Title: UDP-glycosyltransferase 72B3 (UGT72B3) in Arabidopsis thaliana [Q9LNI1]

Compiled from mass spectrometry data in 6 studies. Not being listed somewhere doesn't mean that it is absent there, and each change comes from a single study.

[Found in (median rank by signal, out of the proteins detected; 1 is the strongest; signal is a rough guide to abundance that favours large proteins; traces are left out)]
  root; #1900 of 6600 (3 studies, 1700 to 4100)
  shoot; #2100 of 6000 (3 studies, 2100 to 3200)
  leaf epidermis (Arabidopsis thaliana with Fusarium graminearum); #1900 of 3600 (1 study)
  leaf epidermis; #1900 of 3700 (1 study)
  whole plant; #3000 of 4600 (1 study)

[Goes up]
  Arabidopsis thaliana Col-0 plants | nitrogen starvation vs control with nitrogen | 4.9-fold (n=4)
  Arabidopsis thaliana plants | nitrogen starvation vs control with nitrogen, in atg5 knockout | 3.9-fold (n=4)
  Arabidopsis thaliana plants | nitrogen starvation vs control with nitrogen, in atg7 knockout | 5.7-fold (n=4)
  Arabidopsis thaliana plants | nitrogen starvation vs control with nitrogen, in atg8 nine-gene mutant | 3.6-fold (n=4)